Title: ArgRS-m – Arginyl-tRNA synthetase, Drosophila melanogaster

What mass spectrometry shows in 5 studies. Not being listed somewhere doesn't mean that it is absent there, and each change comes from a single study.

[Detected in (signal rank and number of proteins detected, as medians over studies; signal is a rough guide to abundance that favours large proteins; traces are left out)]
- prepupa | no. 2700 of 6900 (1 study)
- larva | no. 2600 of 5000 (1 study)
- head | no. 3000 of 5800 (2 studies, 2400 to 3700)
- S2R+ cells | no. 2900 of 4200 (1 study)

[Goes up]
- dissected guts of adult female Drosophila melanogaster; P. entomophila infection (16 h) vs uninfected: 1.6× (n=5)